## MYH14 (Uncharacterized protein) in Cavia porcellus

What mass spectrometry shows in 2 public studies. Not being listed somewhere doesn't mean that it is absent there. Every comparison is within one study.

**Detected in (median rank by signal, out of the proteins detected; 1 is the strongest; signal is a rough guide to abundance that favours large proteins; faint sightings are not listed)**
- retina | #190 of 6600 (1 study)
- cochlea | #350 of 1300 (1 study)
- sclera | #2900 of 6100 (1 study)